## GM3 d36:1

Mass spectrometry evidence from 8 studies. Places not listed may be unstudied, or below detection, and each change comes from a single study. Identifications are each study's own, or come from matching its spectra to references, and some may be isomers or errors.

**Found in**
* iPSC-derived microglia (Homo sapiens)	1 study
* HAP1 cells (Homo sapiens)	1 study
* HEK293 cells (Homo sapiens)	1 study
* RCC4 cells (Homo sapiens)	1 study
* heart (Mus musculus)	1 study
* brain (Mus musculus)	1 study
* microglia (Mus musculus)	1 study
* cortex (Mus musculus)	1 study

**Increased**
* FACS-sorted microglia from brains of mice; APP knock-in vs no APP knock-in, wild-type Gpr34, 8 months old: 4.5-fold (n=10)
* human iPSC-derived microglia isolated from brains of xenotransplanted hCSF1 or 5x-hCSF1 mice; wild-type microglia from 5x-hCSF1 amyloid model mice vs from hCSF1 mice: quantified only in WT 5x-hCSF1 (n=4)